Title: Schizosaccharomyces pombe pmp20 (Peroxisomal membrane associated protein 20)

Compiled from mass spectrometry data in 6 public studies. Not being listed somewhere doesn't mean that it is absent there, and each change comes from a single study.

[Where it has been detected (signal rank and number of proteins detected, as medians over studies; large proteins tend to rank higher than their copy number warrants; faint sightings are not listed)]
- cultured cells [no. 110 of 1800 (4 studies, 66 to 380)]

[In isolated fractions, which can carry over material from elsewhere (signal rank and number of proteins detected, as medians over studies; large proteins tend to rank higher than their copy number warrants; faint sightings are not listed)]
- cultured cells, culture medium [no. 82 of 2800 (1 study)]

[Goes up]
- phosphate-free medium for 4 h vs before starvation [Schizosaccharomyces pombe whole-cell lysates]: 1.7×
- phosphate-free medium for 8 h vs before starvation [Schizosaccharomyces pombe whole-cell lysates]: 2.7×
- phosphate-free medium for 12 h vs before starvation [Schizosaccharomyces pombe whole-cell lysates]: 2.9×
- phosphate-free medium for 24 h vs before starvation [Schizosaccharomyces pombe whole-cell lysates]: 3.5×
- phosphate starvation for 12 h vs phosphate-replete medium [culture medium of Schizosaccharomyces pombe cells grown in defined synthetic medium for 12 h]: 1.6× (n=3)

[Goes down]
- thiamine (4 h, slp1 repression) vs 0 h [fission yeast p41-nmt1:slp1 cells grown in EMM]: 1.7× (n=4)
- thiamine (5 h, slp1 repression) vs 0 h [fission yeast p41-nmt1:slp1 cells grown in EMM]: 1.8× (n=4)
- thiamine (6 h, slp1 repression) vs 0 h [fission yeast p41-nmt1:slp1 cells grown in EMM]: 2.3× (n=4)